**Heterogeneous nuclear ribonucleoprotein A1-like 3 (HNRNPA1L3), Homo sapiens**

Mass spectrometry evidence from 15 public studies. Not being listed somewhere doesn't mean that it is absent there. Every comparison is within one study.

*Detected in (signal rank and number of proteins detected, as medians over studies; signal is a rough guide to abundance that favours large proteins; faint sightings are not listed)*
* SW1463 cells; no. 57 of 8600 (1 study)
* NLF cells; no. 75 of 3600 (1 study)
* NBL-S cells; no. 92 of 3900 (1 study)
* Caki-1 cells; no. 140 of 2200 (1 study)
* 786-O cells; no. 150 of 1600 (1 study)
* HGEK-16 gingival keratinocytes; no. 440 of 3100 (1 study)
* HGEK-16 gingival keratinocytes (Homo sapiens with Aggregatibacter aphrophilus); no. 530 of 3300 (1 study)
* HGEK-16 gingival keratinocytes (Homo sapiens with Aggregatibacter aphrophilus with Aggregatibacter actinomycetemcomitans); no. 580 of 3300 (1 study)
* OCI cells; no. 680 of 2900 (1 study)
* HGEK-16 gingival keratinocytes (Homo sapiens with Aggregatibacter actinomycetemcomitans); no. 860 of 3300 (1 study)
* THP-1 cells; no. 3300 of 7100 (1 study)
* Ishikawa cells; no. 4000 of 6800 (1 study)
* A2780 cells; no. 4300 of 7300 (1 study)
* K562 cells; no. 4700 of 6900 (3 studies, 1700 to 4800)

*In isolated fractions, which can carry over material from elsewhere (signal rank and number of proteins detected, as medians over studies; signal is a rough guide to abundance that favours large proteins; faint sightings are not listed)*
* H69AR cells, membranes; no. 81 of 830 (1 study)

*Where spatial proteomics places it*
* nucleus; HEK293 cells

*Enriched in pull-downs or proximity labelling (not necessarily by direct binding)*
* FLAG-SpCas9 wild type pull-down vs FLAG empty vector — anti-FLAG pull-downs from human HEK293T cells — 3.4x (n=3)
* FLAG-SpCas9 EAAE mutant pull-down vs FLAG empty vector — anti-FLAG pull-downs from human HEK293T cells — 2.8x (n=2)

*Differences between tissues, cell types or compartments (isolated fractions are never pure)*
* MCF-7 vs HEK293 cells — Homo sapiens — 1.5x lower (n=3)